## ATP1A1 Sodium/potassium-transporting ATPase subunit alpha-1, Ovis aries [Q08DA1]

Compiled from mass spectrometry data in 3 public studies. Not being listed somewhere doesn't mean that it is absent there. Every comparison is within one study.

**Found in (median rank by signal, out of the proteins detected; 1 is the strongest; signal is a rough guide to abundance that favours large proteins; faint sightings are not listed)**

• lymphatic muscle cells: rank 90 of 770 (1 study)
• liver: rank 760 of 3400 (1 study)

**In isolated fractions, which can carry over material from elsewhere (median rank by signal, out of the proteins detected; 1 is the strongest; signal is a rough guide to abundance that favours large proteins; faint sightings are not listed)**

• amniotic epithelial cells, culture medium: rank 470 of 2400 (1 study)